**TKFC – Triokinase/FMN cyclase in Sus scrofa**

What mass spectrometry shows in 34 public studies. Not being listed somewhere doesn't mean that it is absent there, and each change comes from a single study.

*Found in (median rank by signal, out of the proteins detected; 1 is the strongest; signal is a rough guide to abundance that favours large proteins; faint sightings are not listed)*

• liver — #120 of 3700 (2 studies, 89 to 150)
• jejunum — #80 of 1300 (1 study)
• jejunum — #160 of 3500 (1 study)
• kidney — #170 of 3300 (1 study)
• duodenum — #220 of 3500 (1 study)
• pituitary gland — #600 of 6400 (1 study)
• jejunum (Sus scrofa domesticus with Porcine epidemic diarrhea virus) — #300 of 1300 (1 study)
• pancreatic ductal organoids — #880 of 8300 (1 study)
• ileum — #640 of 3300 (1 study)
• retina — #320 of 630 (2 studies, 270 to 370)
• right ventricle — #980 of 5000 (1 study)
• left atrium — #1000 of 5200 (1 study)
• left ventricle — #1000 of 5000 (1 study)
• right atrium — #1000 of 5200 (1 study)
• cerebral cortex — #1100 of 4600 (1 study)
• caudate nucleus — #1100 of 5100 (1 study)
• pancreas — #1300 of 6500 (2 studies, 1200 to 1400)
• sperm — #690 of 1800 (1 study)
• peripheral blood mononuclear cells — #890 of 2800 (1 study)
• sperm — #700 of 1700 (1 study)
• anterior pituitary cells — #1400 of 6400 (1 study)
• airway leukocytes — #880 of 2400 (1 study)
• endometrium — #1400 of 5100 (1 study)
• breast — #930 of 2200 (1 study)
• stomach pylorus — #1100 of 3000 (1 study)
• lung lower lobe — #1200 of 3200 (1 study)
• lung — #1400 of 4200 (2 studies, 1100 to 1800)
• lung upper lobe — #1200 of 2900 (1 study)
• heart left ventricle — #1400 of 3500 (1 study)
• IPEC-J2 cells — #1100 of 2000 (1 study)
• proximal colon — #1400 of 3500 (1 study)
• granulosa cells — #1600 of 4300 (1 study)
• heart — #1500 of 2400 (1 study)
• skeletal muscle — #1900 of 3000 (1 study)
• distal colon — #2000 of 3200 (1 study)
• lung — #2700 of 4600 (1 study)
• longissimus dorsi muscle — #3200 of 5100 (1 study)

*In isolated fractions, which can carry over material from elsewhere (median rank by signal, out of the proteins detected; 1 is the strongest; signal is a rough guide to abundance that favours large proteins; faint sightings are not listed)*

• liver, cytosol — #28 of 1300 (1 study)
• kidney, cytosol — #59 of 1600 (1 study)
• liver, microsomes — #170 of 1600 (1 study)
• liver, microsomes — #220 of 1800 (1 study)
• seminal plasma, extracellular vesicles — #340 of 1800 (1 study)

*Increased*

• abdominal sepsis with early APRV vs sham laparotomy [blood plasma of female Yorkshire pigs depleted of abundant proteins, 36 h into the experiment]: 15x (n=4)
• postnatal day 28 vs adult [liver microsomes of Göttingen minipigs]: 1.7x (n=4)
• 6 months vs 0 months old, large-body Lijiang pigs [longissimus dorsi muscle of large-body Lijiang pigs]: 1.6x (n=3)

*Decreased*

• PEDV infection vs uninfected control [jejunum of 7-day-old piglets]: 4.3x (n=7)

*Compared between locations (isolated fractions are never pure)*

• jejunum vs proximal colon [gastrointestinal mucus of adult pig]: 2x higher (n=3)